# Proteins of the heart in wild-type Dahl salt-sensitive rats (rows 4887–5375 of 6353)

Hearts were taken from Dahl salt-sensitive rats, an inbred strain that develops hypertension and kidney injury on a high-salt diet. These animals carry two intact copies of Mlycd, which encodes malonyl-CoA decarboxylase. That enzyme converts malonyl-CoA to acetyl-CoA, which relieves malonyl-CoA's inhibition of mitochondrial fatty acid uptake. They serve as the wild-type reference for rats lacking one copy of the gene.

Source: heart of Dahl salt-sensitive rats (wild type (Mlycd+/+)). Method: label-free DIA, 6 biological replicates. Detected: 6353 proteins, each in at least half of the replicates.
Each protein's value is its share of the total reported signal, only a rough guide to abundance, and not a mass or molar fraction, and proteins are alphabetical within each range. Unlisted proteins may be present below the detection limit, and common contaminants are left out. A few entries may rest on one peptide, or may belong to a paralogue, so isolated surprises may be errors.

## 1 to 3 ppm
- AP complex subunit sigma (A0A0G2K410)
- Ribonuclease T2 (A0A0G2K9L0)
- TEA domain transcription factor 1 (A0A8I5ZMT2)
- Mtr4 exosome RNA helicase (A0A8I5ZN47)
- Ig-like domain-containing protein (A0A8I5ZPH3)
- Protein phosphatase 1 (Formerly 2C)-like (Predicted) (A0A8I5ZU99)
- Sorting nexin family member 21 (A0A8I5ZZC7)
- RNA polymerase II subunit D (A0A8I6A2X2)
- RRM domain-containing protein (A0A8I6A4I6)
- Olfactory receptor (A0A8I6A7C0)
- F-box and leucine-rich repeat protein 18 (A0A8I6AEK2)
- Ig-like domain-containing protein (A0A8I6AI41)
- DENN domain containing 2B (A0A8I6ANG7)
- Methyltransferase like 27 (A0A8I6AP98)
- RING1 and YY1 binding protein (A0A8I6B4T5)
- Ig-like domain-containing protein (A0A8I6G5W0)
- High mobility group AT-hook 2 (A0A8I6GCP7)
- selenide, water dikinase (A1A5S4)
- Ig-like domain-containing protein (AABR07065782.1)
- ATP-binding cassette, subfamily G (WHITE), member 3 (Abcg3)
- Tyrosine-protein kinase (Abl1)
- Arf-GAP with coiled-coil, ANK repeat and PH domain-containing protein 2 (Acap2)
- Angiotensin-converting enzyme (Ace)
- Atypical chemokine receptor 1 (Ackr1)
- Acyl-coenzyme A thioesterase 1 (Acot1)
- Acyl-coenzyme A thioesterase 8 (Acot8)
- Peroxisomal acyl-coenzyme A oxidase 3 (Acox3)
- Actin related protein 5 (Actr5)
- ADAM-like, decysin 1 (Adamdec1)
- AarF domain containing kinase 5 (Adck5)
- Manganese-dependent ADP-ribose/CDP-alcohol diphosphatase (Adprm)
- AF4/FMR2 family, member 4 (Aff4)
- Aftiphilin (Aftph)
- ArfGAP with GTPase domain, ankyrin repeat and PH domain 3 (Agap3)
- 1-acyl-sn-glycerol-3-phosphate acyltransferase (Agpat1)
- 1-acyl-sn-glycerol-3-phosphate acyltransferase (Agpat2)
- AT hook, DNA binding motif, containing 1 (Ahdc1)
- Angiomotin-like 1 (Amotl1)
- Amphiphysin (Amph)
- Anaphase-promoting complex subunit 5 (Anapc5)
- Ankyrin repeat domain 44 (Ankrd44)
- Adaptor related protein complex 3 subunit sigma 1 (Ap3s1)
- Apoptotic protease-activating factor 1 (Apaf1)
- Aquaporin-7 (Aqp7)
- Rho GTPase activating protein 32 (Arhgap32)
- Rho guanine nucleotide exchange factor 40 (Arhgef40)
- ADP-ribosylation factor like GTPase 16 (Arl16)
- Arylsulfatase E (Arsl)
- Arf-GAP with SH3 domain, ANK repeat and PH domain-containing protein 1 (Asap1)
- Argininosuccinate synthase (Ass1)
- Autophagy related 13 (Atg13)
- Autophagy related 2A (Atg2a)
- Ubiquitin-like-conjugating enzyme ATG3 (Atg3)
- Phospholipid-transporting ATPase (Atp11a)
- Phospholipid-transporting ATPase (Atp11b)
- V-type proton ATPase subunit S1 (Atp6ap1)
- 5-azacytidine-induced protein 2 (Azi2)
- Ribonuclease P/MRP subunit p25 like (B0BMX6)
- O-phosphoseryl-tRNA(Sec) selenium transferase (B2GV97)
- Debranching RNA lariats 1 (B2RYJ2)
- Family with sequence similarity 210, member B (B2RYM8)
- Gamma-tubulin complex component (B2RYP8)
- Transcription initiation factor TFIID subunit 10 (B4F7B2)
- Chromosome alignment maintaining phosphoprotein 1 (B5DEG7)
- Conserved oligomeric Golgi complex subunit 8 (B5DF86)
- Vil1 protein (B5DFA0)
- Apoptosis regulator BAX (Bax)
- Breast cancer anti-estrogen resistance protein 1 (Bcar1)
- Pre-mRNA-splicing factor SPF27 (Bcas2)
- BRCA2 and CDKN1A interacting protein (Bccip)
- Bridging integrator 3 (Bin3)
- BMP-2 inducible kinase (Bmp2k)
- Ribosome biogenesis protein BOP1 (Bop1)
- BLOC-1-related complex subunit 5 (Borcs5)
- Lys-63-specific deubiquitinase BRCC36 (Brcc3)
- Protein BUD31 homolog (Bud31)
- Complement C1q subcomponent subunit A (C1qa)
- Guanine nucleotide exchange factor C9orf72 homolog (C9orf72)
- Splicing factor Cactin (Cactin)
- Calmodulin-regulated spectrin-associated protein 2 (Camsap2)
- Caspase-1 (Casp1)
- Calsequestrin-1 (Casq1)
- Coiled-coil domain containing 102A (Ccdc102a)
- Coiled-coil domain-containing protein 32 (Ccdc32)
- CD55 molecule (Cromer blood group) (Cd55)
- CD81 antigen (Cd81)
- Cell division cycle 23 (Cdc23)
- Cell division cycle 2-like 6 (CDK8-like) (Predicted), isoform CRA_c (Cdk19)
- Mitochondrial tRNA methylthiotransferase CDK5RAP1 (Cdk5rap1)
- Centromere protein F (Cenpf)
- Centrosomal protein 68 (Cep68)
- Centrin 2 (Cetn2)
- Complement factor H-related 1 (Cfhr1)
- DNA helicase (Chd2)
- Chromodomain-helicase-DNA-binding protein 8 (Chd8)
- Muscarinic acetylcholine receptor M2 (Chrm2)
- Probable cytosolic iron-sulfur protein assembly protein CIAO1 (Ciao1)
- CDKN1A interacting zinc finger protein 1 (Ciz1)
- Chloride channel protein (Clcn6)
- C-type lectin domain family 2 member D11 (Clec2d11)
- Chemerin-like receptor 1 (Cmklr1)
- Nuclear envelope phosphatase-regulatory subunit 1 (Cnep1r1)
- CCR4-NOT transcription complex subunit 10 (Cnot10)
- Contactin-associated protein 1 (Cntnap1)
- COMM domain-containing protein 5 (Commd5)
- COP9 (Constitutive photomorphogenic) homolog, subunit 7b (Arabidopsis thaliana) (Predicted), isoform CRA_b (Cops7b)
- Coronin (Coro2b)
- Cytoplasmic polyadenylation element binding protein 4 (Cpeb4)
- Complexin-1 (Cplx1)
- Cleavage and polyadenylation specific factor 1 (Cpsf1)
- CASP2 and RIPK1 domain containing adaptor with death domain (Cradd)
- CREB regulated transcription coactivator 3 (Crtc3)
- Crystallin zeta like 1 (Cryzl1)
- Protein CUSTOS (Custos)
- Cytochrome P450 4F5 (Cyp4f5)
- Cytohesin-2 (Cyth2)
- Polyamine oxidase (D3Z8W0)
- V-set and immunoglobulin domain containing 10 (D3ZBX7)
- non-specific serine/threonine protein kinase (D3ZCD7)
- 40S ribosomal protein S25 (D3ZCH5)
- Glyceraldehyde 3-phosphate dehydrogenase NAD(P) binding domain-containing protein (D3ZEN2)
- RCG27679, isoform CRA_b (D3ZEU6)
- Vacuolar protein sorting-associated protein 53 homolog (D3ZPE5)
- C-type lectin domain family 3, member B (D3ZUU6)
- Disabled homolog 2-interacting protein (Dab2ip)
- DDB1 and CUL4 associated factor 1 (Dcaf1)
- DNA damage inducible 1 homolog 2 (Ddi2)
- ATP-dependent RNA helicase (Ddx28)
- DENN domain containing 1B (Dennd1b)
- DENN domain containing 3 (Dennd3)
- Dehydrogenase/reductase (SDR family) member 1 (Dhrs1)
- ATP-dependent DNA/RNA helicase DHX36 (Dhx36)
- RNA helicase (Dhx58)
- Deoxyribonuclease-2-alpha (Dnase2)
- DNA (cytosine-5)-methyltransferase 1 (Dnmt1)
- Deoxynucleotidyltransferase, terminal, interacting protein 2 (Dnttip2)
- Dedicator of cytokinesis 6 (Dock6)
- Deoxyhypusine hydroxylase (Dohh)
- Dipeptidase 2 (Dpep2)
- Dihydropyrimidinase-related protein 5 (Dpysl5)
- Dr1-associated corepressor (Drap1)
- Dystrobrevin beta (Dtnb)
- dTMP kinase (Dtymk)
- Dynein light chain Tctex-type 1 (Dynlt1)
- Endothelin-converting enzyme 1 (Ece1)
- Eukaryotic translation initiation factor 4E-binding protein 1 (Eif4ebp1)
- Ig-like domain-containing protein (ENSRNOG00000070192)
- Endothelium and lymphocyte associated ASCH domain 2 (Eola2)
- Epidermal growth factor receptor kinase substrate 8 (Eps8)
- Endoplasmic reticulum lectin 1 (Erlec1)
- Exocyst complex component (Exoc6b)
- Exosome complex component 10 (Exosc10)
- Ribosomal RNA-processing protein 40 (Exosc3)
- Lysophosphatidylglycerol acyltransferase 1 (F1LTX8)
- BCL2-antagonist/killer 1 (F7EQF3)
- Acyl-CoA 6-desaturase (Fads2)
- Family with sequence similarity 219, member B (Fam219b)
- Fas-activated serine/threonine kinase (Fastk)
- F-box and leucine-rich repeat protein 4 (Fbxl4)
- Fc fragment of IgG receptor Ia (Fcgr1a)
- Fucose kinase (Fcsk)
- Fibroblast growth factor 12 (Fgf12/Fgf14)
- FHF complex subunit HOOK-interacting protein 1B (Fhip1b)
- Fidgetin (Predicted), isoform CRA_b (Fign)
- Flavin-containing monooxygenase 5 (Fmo5)
- Fibronectin type III domain-containing protein 1 (Fndc1)
- Fibronectin type III domain containing 3B (Fndc3b)
- FERM domain-containing protein 8 (Frmd8)
- Tissue alpha-L-fucosidase (Fuca1)
- GRB2-associated-binding protein 2 (Gab2)
- Glucosidase, alpha (Ganc)
- GATA zinc finger domain containing 2A (Gatad2a)
- Glycine amidinotransferase, mitochondrial (Gatm)
- GRIP and coiled-coil domain-containing protein 2 (Gcc2)
- GDP-D-glucose phosphorylase 1 (Gdpgp1)
- Guided entry of tail-anchored proteins factor 4 (Get4)
- Geranylgeranyl pyrophosphate synthase (Ggps1)
- GRB10 interacting GYF protein 1 (Gigyf1)
- GTPase IMAP family member 5 (Gimap5)
- Glycosylated lysosomal membrane protein (Glmp)
- Glia maturation factor gamma (Gmfg)
- G protein subunit alpha 14 (Gna14)
- Guanine nucleotide-binding protein G(i) subunit alpha-3 (Gnai3)
- Guanine nucleotide-binding protein subunit gamma (Gng12)
- Nucleolar GTP-binding protein 2 (Gnl2)
- Guanine nucleotide binding protein-like 3 (nucleolar)-like (Gnl3l)
- Golgi transport 1B (Golt1b)
- GRAM domain-containing protein 2B (Gramd2b)
- Growth factor receptor-bound protein 10 (Grb10)
- glutathione transferase (Gstt3)
- General transcription factor IIIC subunit 2 (Gtf3c2)
- General transcription factor IIIC subunit 5 (Gtf3c5)
- Guanylate cyclase soluble subunit alpha-2 (Gucy1a2)
- H1.10 linker histone (H1f10)
- Homocysteine inducible ER protein with ubiquitin like domain 1 (Herpud1)
- Protein HEXIM1 (Hexim1)
- HID1 domain containing (Hid1)
- Holocarboxylase synthetase (Hlcs)
- High mobility group nucleosome binding domain 1 (Hmgn1)
- HMG-box containing 4 (Hmgxb4)
- Heat shock 70 kDa protein 14 (Hspa14)
- Serine protease HTRA3 (Htra3)
- Intercellular adhesion molecule 1 (Icam1)
- Interferon-induced protein with tetratricopeptide repeats 1B-like (Ifit1bl)
- Ig-like domain-containing protein (Ighv3-72l1)
- Similar to Ig variable region, light chain (Igkvl15)
- SOSS complex subunit C (Inip)
- inositol-polyphosphate 5-phosphatase (Inpp5k)
- Integrator complex subunit 12 (Ints12)
- IQ motif and SEC7 domain-containing protein 1 (Iqsec1)
- Inositol 1,4,5-triphosphate receptor associated 1 (Irag1)
- Interferon regulatory factor (Irf2)
- Integrin subunit alpha 2b (Itga2b)
- Integrin beta-3 (Itgb3)
- Inositol 1,4,5-trisphosphate-gated calcium channel ITPR1 (Itpr1)
- Protein jagunal homolog 1 (Jagn1)
- Junction mediating and regulatory protein, p53 cofactor (Jmy)
- Jupiter microtubule associated homolog 2 (Jpt2)
- KAT8 regulatory NSL complex subunit 3 (Kansl3)
- Potassium channel subfamily K member 3 (Kcnk3)
- Potassium channel tetramerisation domain containing 9 (Predicted), isoform CRA_b (Kctd9)
- Lysine-specific demethylase (Kdm3b)
- Kelch-like family, member 42 (Klhl42)
- Importin subunit alpha-6 (Kpna5)
- non-specific serine/threonine protein kinase (Ksr1)
- Protein KTI12 homolog (Kti12)
- Neural cell adhesion molecule L1 (L1cam)
- Lysosome-associated membrane glycoprotein 1 (Lamp1)
- LanC lantibiotic synthetase component C-like 2 (Bacterial) (Lancl2)
- La ribonucleoprotein 1B (Larp1b)
- Phosphatidylcholine-sterol acyltransferase (Lcat)
- LEM domain containing 3 (Lemd3)
- LETM1 domain containing 1 (Letmd1)
- LIX1-like protein (Lix1l)
- Lethal(2) giant larvae protein homolog 1 (Llgl1)
- Protein LLP homolog (Llph)
- Leucine rich repeats and calponin homology domain containing 4 (Lrch4)
- Leucine rich repeat and sterile alpha motif containing 1 (Lrsam1)
- LSM12 homolog (Lsm12)
- E3 ubiquitin-protein ligase listerin (Ltn1)
- Mitotic arrest deficient 1 like 1 (Mad1l1)
- Alpha-mannosidase (Man2a2)
- Dual specificity mitogen-activated protein kinase kinase 5 (Map2k5)
- Mitogen-activated protein kinase kinase kinase 7 (Map3k7)
- S-adenosylmethionine synthase isoform type-1 (Mat1a)
- Methyl-CpG binding domain protein 3 (Mbd3)
- Mediator of RNA polymerase II transcription subunit 22 (Med22)
- Myocyte-specific enhancer factor 2A (Mef2a)
- Homeobox protein MOX-2 (Meox2)
- EEF1A lysine and N-terminal methyltransferase (Mettl13)
- Methyltransferase-like 3 (Mettl3)
- Methylated-DNA--protein-cysteine methyltransferase (Mgmt)
- MICAL-like protein 2 (Micall2)
- Calcium uptake protein 2, mitochondrial (Micu2)
- MIF4G domain-containing protein (Mif4gd)
- Meiosis regulator for oocyte development (Mios)
- Mortality factor 4-like protein 1 (Morf4l1)
- Mortality factor 4-like protein 2 (Morf4l2)
- M-phase specific PLK1 interacting protein (Mplkip)
- MORF4 family-associated protein 1 (Mrfap1)
- Myocardin related transcription factor B (Mrtfb)
- Methylenetetrahydrofolate reductase (Mthfr)
- Myosin IG (Myo1g)
- Myogenesis regulating glycosidase (Myorg)
- Neurobeachin (Nbea)
- Nuclear cap-binding protein subunit 1 (Ncbp1)
- Neurochondrin (Ncdn)
- Nuclear receptor coactivator 5 (Ncoa5)
- Neuronal calcium sensor 1 (Ncs1)
- Nucleoporin NDC1 (Ndc1)
- Negative elongation factor complex member B (Nelfb)
- Negative elongation factor E (Nelfe)
- Merlin (Nf2)
- NHS-like 1 (Nhsl1)
- 4-nitrophenylphosphatase domain and non-neuronal SNAP25-like protein homolog 1 (C. elegans), isoform CRA_b (Nipsnap1)
- Nucleolar protein with MIF4G domain 1 (Nom1)
- Nucleolar protein 58 (Nop58)
- Carboxyl-terminal PDZ ligand of neuronal nitric oxide synthase protein (Nos1ap)
- Nitric oxide synthase-interacting protein (Nosip)
- Nuclear receptor subfamily 2 group C member 2 (Nr2c2)
- 5', 3'-nucleotidase, cytosolic (Nt5c)
- Nudix (Nucleoside diphosphate linked moiety X)-type motif 16 (Predicted), isoform CRA_a (Nudt16)
- Nucleoporin 160 (Nup160)
- Nuclear RNA export factor 1 (Nxf1)
- 2-oxoglutarate dehydrogenase-like, mitochondrial (Ogdhl)
- Phosphofurin acidic cluster sorting protein 2 (Pacs2)
- Prostate androgen-regulated mucin-like protein 1 homolog (Parm1)
- Phosducin-like protein 3 (Pdcl3)
- Platelet-derived growth factor receptor alpha (Pdgfra)
- PDZ domain-containing protein 2 (Pdzd2)
- Peflin (Pef1)
- Pescadillo homolog (Pes1)
- PET100 cytochrome c oxidase chaperone (Pet100)
- Peroxisome assembly protein 12 (Pex12)
- Peroxisomal membrane protein PEX14 (Pex14)
- Peroxisomal biogenesis factor 3 (Pex3)
- Polyhomeotic homolog 3 (Phc3)
- PHD finger protein 14 (Phf14)
- PHD finger protein 2 (Phf2)
- PHD finger protein 8 (Phf8)
- GPI ethanolamine phosphate transferase 3 (Pigo)
- GPI-anchor transamidase component PIGU (Pigu)
- PIH1 domain-containing protein 1 (Pih1d1)
- Phosphatidylinositol-4-phosphate 3-kinase, catalytic subunit type 2 beta (Pik3c2b)
- Phosphatidylinositol 4,5-bisphosphate 3-kinase catalytic subunit beta isoform (Pik3cb)
- Phosphatidylinositol 3-kinase regulatory subunit alpha (Pik3r1)
- Praja ring finger ubiquitin ligase 1 (Pja1)
- E3 ubiquitin-protein ligase Praja-2 (Pja2)
- Phospholipase D family, member 4 (Pld4)
- PMS1 homolog 1, mismatch repair system component (Pms1)
- Phosphomevalonate kinase (Pmvk)
- Pogo transposable element derived with ZNF domain (Pogz)
- DNA-directed RNA polymerase II subunit RPB7 (Polr2g)
- Polymerase (RNA) III (DNA directed) polypeptide E (Predicted) (Polr3e)
- PTPRF interacting protein alpha 1 (Ppfia1)
- Peptidyl-prolyl cis-trans isomerase (Ppia-ps13)
- Protein phosphatase 1J (Ppm1j)
- Serine/threonine-protein phosphatase 1 regulatory subunit 10 (Ppp1r10)
- Neurabin-1 (Ppp1r9a)
- Serine/threonine-protein phosphatase 4 catalytic subunit (Ppp4c)
- Serine/threonine-protein phosphatase 4 regulatory subunit 1 (Ppp4r1)
- Lysosomal thioesterase PPT2 (Ppt2)
- Serine/threonine-protein kinase D1 (Prkd1)
- Protein kinase, X-linked (Prkx)
- Protein arginine N-methyltransferase 7 (Prmt7)
- Vitamin K-dependent protein S (Pros1)
- Serine/threonine-protein kinase PRP4 homolog (Prp4k)
- Pre-mRNA-splicing factor 38B (Prpf38b)
- PRP4 pre-mRNA processing factor 4 homolog (Yeast) (Prpf4)
- Protein tyrosine phosphatase 4A3 (Ptp4a3)
- Tyrosine-protein phosphatase non-receptor type 12 (Ptpn12)
- Tyrosine-protein phosphatase non-receptor type 2 (Ptpn2)
- Tyrosine-protein phosphatase non-receptor type 9 (Ptpn9)
- Protein-tyrosine-phosphatase (Ptprk)
- Ring finger protein 113A1 (Q5PPN1)
- R3H domain containing 2 (R3hdm2)
- Ras-related protein Rab-7L1 (Rab29)
- Ras-related protein Rab-31 (Rab31)
- Ras-related protein Rab-34 (Rab34)
- Guanine nucleotide exchange factor for Rab-3A (Rab3il1)
- RAB GTPase activating protein 1-like (Rabgap1l)
- mRNA export factor (Rae1)
- Ral GTPase-activating protein subunit alpha-2 (Ralgapa2)
- Ras-related protein Rap-2b (Rap2b)
- RAS protein activator like 2 (Rasal2)
- RCG20569, isoform CRA_b (Rbfa)
- Retinoblastoma-like protein 2 (Rbl2)
- RNA binding motif protein 38 (Rbm38)
- RNA-binding protein 4B (Rbm4b)
- RNA binding motif protein 6 (Rbm6)
- RNA binding motif protein 7 (Rbm7)
- RING-type E3 ubiquitin transferase (Rc3h2)
- Receptor expression-enhancing protein (Reep1)
- Receptor expression-enhancing protein (Reep3)
- Fam134c protein (Retreg3)
- RPTOR independent companion of MTOR, complex 2 (Rictor)
- E3 ubiquitin-protein ligase RING1 (Ring1)
- Regulator of MON1-CCZ1 (Rmc1)
- Similar to RIKEN cDNA 1110020A23 (Rnasek)
- E3 ubiquitin-protein ligase RING2 (Rnf2)
- RNA polymerase II-associated protein 3 (Rpap3)
- Ribosomal protein S6 kinase (Rps6ka4)
- Ribosome biogenesis regulatory protein homolog (Rrs1)
- Serine/Arginine-related protein 53 (Rsrc1)
- Replication termination factor 2 (Rtf2)
- Sphingosine 1-phosphate receptor 1 (S1pr1)
- Scaffold attachment factor B2 (Safb2)
- SAP30 binding protein (Sap30bp)
- Protein strawberry notch homolog 1 (Sbno1)
- Secretogranin-2 (Scg2)
- Secernin-1 (Scrn1)
- SCY1 like pseudokinase 2 (Scyl2)
- UBL fusion protein SDE2 (Sde2)
- SEC14-like protein 2 (Sec14l2)
- Selenoprotein K (Selenok)
- Glia-derived nexin (Serpine2)
- [histone H3]-lysine(36) N-trimethyltransferase (Setd2)
- Endophilin-A1 (Sh3gl2)
- Sialic acid binding Ig like lectin 1 (Siglec1)
- Sigma non-opioid intracellular receptor 1 (Sigmar1)
- SIN3 transcription regulator family member A (Sin3a)
- Slc25a32 protein (Slc25a32)
- RCG47981, isoform CRA_a (Slc25a45)
- Solute carrier family 27 (Fatty acid transporter), member 4 (Slc27a4)
- Amino acid transporter heavy chain SLC3A1 (Slc3a1)
- Solute carrier family 41 member 3 (Slc41a3)
- Sodium/hydrogen exchanger 9 (Slc9a9)
- Mothers against decapentaplegic homolog 4 (Smad4)
- RCG24403, isoform CRA_b (Smarcd3)
- SMCR8-C9orf72 complex subunit (Smcr8)
- Survival motor neuron protein (Smn1)
- SET and MYND domain containing 3 (Smyd3)
- Histone-lysine N-trimethyltransferase SMYD5 (Smyd5)
- Sorting nexin 29 (Snx29)
- Sorting nexin (Snx33)
- Spermatogenesis associated, serine-rich 2 (Spats2)
- Signal peptidase complex subunit 1 (Spcs1)
- Serine palmitoyltransferase 2 (Sptlc2)
- Splicing regulatory glutamine/lysine-rich protein 1 (Srek1)
- Similar to Sjogren syndrome antigen B (Ssbl1)
- Stabilin 1 (Stab1)
- Stromal interaction molecule 2 (Stim2)
- non-specific serine/threonine protein kinase (Stk4)
- STE20-related kinase adapter protein alpha (Strada)
- Suppressor of fused homolog (Sufu)
- Surfeit 2 (Surf2)
- Sushi domain containing 2 (Susd2)
- DNA repair protein SWI5 homolog (Swi5)
- Rho GTPase-activating protein SYDE1 (Syde1)
- Pre-mRNA-splicing factor SYF2 (Syf2)
- Tyrosine-protein kinase SYK (Syk)
- Synapsin-2 (Syn2)
- Spectrin repeat containing, nuclear envelope family member 3 (Syne3)
- Transcription initiation factor TFIID subunit 9B (Taf9b)
- Tax1-binding protein 1 homolog (Tax1bp1)
- TBC1 domain family, member 10b (Tbc1d10b)
- TBC1 domain family, member 2B (Tbc1d2b)
- Transcription elongation factor A like 3 (Tceal6)
- Transcription factor 12 (Tcf12)
- Ribosome quality control complex subunit TCF25 (Tcf25)
- Tudor domain-containing protein 7 (Tdrd7)
- RCG51933, isoform CRA_a (Tdrkh)
- Telomere length regulation protein TEL2 homolog (Telo2)
- Telomeric repeat-binding factor 2-interacting protein 1 (Terf2ip)
- Tuftelin-interacting protein 11 (Tfip11)
- THO complex subunit 6 homolog (Thoc6)
- THO complex subunit 7 homolog (Thoc7)
- THUMP domain containing 1 (Thumpd1)
- Transmembrane protein 106B (Tmem106b)
- Transportin 3 (Tnpo3)
- Tensin 3 (Tns3)
- Transformer 2 alpha homolog (Tra2a)
- Triggering receptor expressed on myeloid cells-like 1 (Treml1)
- exodeoxyribonuclease III (Trex1)
- RING-type E3 ubiquitin transferase (Trim21)
- E3 ubiquitin-protein ligase TRIM35 (Trim35)
- Telomerase RNA component interacting RNase (Trir)
- Tuberin (Tsc2)
- TSC22 domain family protein 1 (Tsc22d1)
- E3 ubiquitin-protein ligase TTC3 (Ttc3)
- Tetratricopeptide repeat domain 32 (Ttc32)
- Tetratricopeptide repeat domain 34 (Ttc34)
- Tetratricopeptide repeat protein 39B (Ttc39b)
- Tetratricopeptide repeat domain 4 (Ttc4)
- Transcription termination factor 2 (Ttf2)
- Trans-Golgi network integral membrane protein TGN38 (Ttgn1)
- Tubulin beta chain (Tubb1)
- Speckle targeted PIP5K1A-regulated poly(A) polymerase (Tut1)
- NEDD8-conjugating enzyme UBE2F (Ube2f)
- Ubiquitin/ISG15-conjugating enzyme E2 L6 (Ube2l6)
- E3 ubiquitin-protein ligase (Ubr2)
- UBX domain-containing protein 7 (Ubxn7)
- Uridine-cytidine kinase (Uck1)
- UDP-glucose 6-dehydrogenase (Ugdh)
- Ubiquitin carboxyl-terminal hydrolase 12 (Usp12/Usp46)
- Ubiquitin specific peptidase 8 (Usp8)
- Similar to UV radiation resistance associated, isoform CRA_d (Uvrag)
- UDP-glucuronic acid decarboxylase 1 (Uxs1)
- Similar to Vanin-3 (Predicted) (Vnn3)
- Down syndrome critical region gene 3 (Predicted), isoform CRA_c (Vps26c)
- Vacuolar protein sorting-associated protein 41 homolog (Vps41)
- WW domain-containing adaptor with coiled-coil (Wac)
- WASH complex subunit 1 (Washc1)
- WASH complex subunit 3 (Washc3)
- WW domain-binding protein 4 (Wbp4)
- WD repeat and FYVE domain containing 1 (Wdfy1)
- WD repeat domain 20 (Wdr20)
- WD repeat-containing protein 7 (Wdr7)
- WIZ zinc finger (Wiz)
- WW domain-containing oxidoreductase (Wwox)
- E3 ubiquitin-protein ligase (Wwp2)
- Transcriptional co-activator with PDZ-binding motif (TA)Z, isoform CRA_b (Wwtr1)
- Pre-mRNA-splicing factor SYF1 (Xab2)
- Exportin-T (Xpot)
- X-ray repair cross complementing 4 (Xrcc4)
- Xyloside xylosyltransferase 1 (Xxylt1)
- Ubiquitin thioesterase OTU1 (Yod1)
- RNA helicase (Ythdc2)
- YTH N(6)-methyladenosine RNA binding protein 1 (Ythdf1)
- Zinc finger and BTB domain-containing protein 7A (Zbtb7a)
- Zinc finger CCCH-type containing 7B (Zc3h7b)
- Zinc finger E-box-binding homeobox 1 (Zeb1)
- Zyg-11 related, cell cycle regulator (Zer1)
- Zinc finger protein 37 (Zfp37)
- Zinc finger protein 638 (Zfp638)
- Zinc finger protein 800 (Zfp800)
- Zinc finger FYVE domain-containing protein (Zfyve9)
- Zinc fingers and homeoboxes protein 2 (Zhx2)
- Zinc finger protein 652 (Znf652)